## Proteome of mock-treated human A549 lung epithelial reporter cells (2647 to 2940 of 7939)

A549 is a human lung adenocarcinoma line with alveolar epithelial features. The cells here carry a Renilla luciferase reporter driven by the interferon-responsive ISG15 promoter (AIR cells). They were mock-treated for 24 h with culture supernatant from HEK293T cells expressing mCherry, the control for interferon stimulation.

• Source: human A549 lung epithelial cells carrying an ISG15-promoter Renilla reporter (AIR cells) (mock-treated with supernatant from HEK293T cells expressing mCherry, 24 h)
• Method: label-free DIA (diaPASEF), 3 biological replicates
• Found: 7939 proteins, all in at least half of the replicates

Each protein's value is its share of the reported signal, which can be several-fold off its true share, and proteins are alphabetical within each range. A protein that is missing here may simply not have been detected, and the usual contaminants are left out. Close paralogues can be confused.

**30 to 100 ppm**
• AAGAB
• ABCC3
• ACSL1
• ACTR10
• ADGRE5
• ADRM1
• AFTPH
• ALDH5A1
• ANAPC16
• ANTXR1
• APPL2
• ARHGAP17
• ARL15
• ARL6IP5
• ARMC10
• ASCC1
• ATOX1
• ATP6AP2
• ATP6V0A2
• ATXN2
• AURKB
• BAG3
• BASP1
• BCL10
• BDH2
• BMS1
• BRI3BP
• C8orf82
• CASP6
• CBX5
• CCNK
• CD46
• CD47
• CDC42EP4
• CDH2
• CDK11B
• CDK12
• CDK4
• CHDH
• CHMP1B
• CLPTM1L
• CLTA
• CLTCL1
• CMAS
• CNOT9
• COPS7B
• CPD
• CTBP1
• CTBP2
• CUL3
• CYB5R1
• CYC1
• DAGLB
• DAP3
• DDX28
• DDX41
• DDX47
• DENND11
• DGKE
• DHX8
• DIS3
• DNAJC3
• DNMT1
• DPF2
• DSP
• DVL2
• DYM
• EDC4
• EEA1
• EIF1AY
• ELF1
• EMC1
• ETNK1
• EXOC5
• EXOSC3
• EXOSC7
• F11R
• FADD
• FAM234A
• FBXO22
• FCF1
• FITM2
• FMR1
• FRG1
• FTO
• GALK1
• GALNT4
• GCA
• GINS1
• GMDS
• GMPS
• GNA11
• GOLGA2
• GPAT4
• GPC6
• GRAMD1A
• GRSF1
• GSK3B
• GTF3C5
• HABP4
• HACL1
• HDAC1
• HKDC1
• HOMER2
• HPDL
• HTRA2
• IBA57
• IL6ST
• INTS13
• INTS14
• IPO11
• IPO4
• IPO9
• IRAK1
• IRF2BP1
• ITPRIP
• KIF13B
• KIF21A
• KIF23
• KIFBP
• KIFC3
• KLC2
• KNSTRN
• KRI1
• L3HYPDH
• LAMB1
• LARP4B
• LARS2
• LBR
• LCMT1
• LEMD3
• LHPP
• LMAN2
• LRWD1
• LYN
• MAD2L1
• MAFG
• MAP2K2
• MAP2K3
• MAP4K4
• MCCC2
• MED15
• MED20
• MEN1
• METTL5
• MINPP1
• MLH1
• MOB2
• MRFAP1
• MRPL11
• MRPL34
• MRPL9
• MYO6
• NAPG
• NAT10
• NDUFAF7
• NHERF2
• NIFK
• NOL11
• NOL9
• NOPCHAP1
• NPC1
• NRDC
• NT5DC3
• NUP153
• NUP205
• ORC3
• OSTF1
• OXSM
• P3H4
• PACS1
• PACSIN3
• PAXIP1
• PCIF1
• PCMT1
• PCTP
• PDHX
• PDS5A
• PEX3
• PGBD3
• PGM2L1
• PHF6
• PHPT1
• PICALM
• PIGG
• PIH1D1
• PIP4K2B
• PNPO
• POLR1A
• POLR1D
• PPAN
• PPIH
• PPM1B
• PPM1F
• PPP1R11
• PPP1R7
• PPP4C
• PPP4R2
• PPP6R1
• PRIM2
• PRKCI
• PRPF3
• PRPF38B
• PRTFDC1
• PRXL2C
• PSMB3
• PTPMT1
• PTPN23
• PTPRJ
• PUM3
• PXN
• RAB24
• RAB3D
• RACGAP1
• RAD50
• RALY
• RASSF2
• RBBP7
• RBM10
• RBM12B
• RBM28
• RBMS2
• RFC2
• RIF1
• RIN1
• RPRD2
• RUFY1
• SAFB
• SAP30
• SAP30BP
• SBDS
• SEL1L
• SENP3
• SESTD1
• SLC29A1
• SLC4A1AP
• SLC9A8
• SNRPA
• SOX9
• SPAST
• SRP19
• SRSF6
• STAM
• STAMBP
• STAT6
• STAU1
• STK4
• SULT1A1
• SYVN1
• TCF25
• TEAD1
• TFPI
• TIMMDC1
• TMOD3
• TOR1A
• TP53BP2
• TRAM1
• TRIOBP
• TRIR
• TSEN34
• TSPAN14
• TSR2
• TTC38
• TUSC2
• TWF2
• UBASH3A
• UBE2A
• UBE3A
• UBE4A
• UBXN2B
• UFL1
• UQCC2
• UQCRFS1
• USP47
• UTP11
• VPS33B
• VRK3
• WASHC5
• WDR46
• WDR70
• WIPF2
• WTAP
• XRCC1
• XRCC3
• XRCC4
• XYLB
• Y-FGCZCont00268
• Y-FGCZCont00354
• YTHDF2
• ZDHHC17
• ZNF148
• ZNF24
• ZWILCH
• ZYX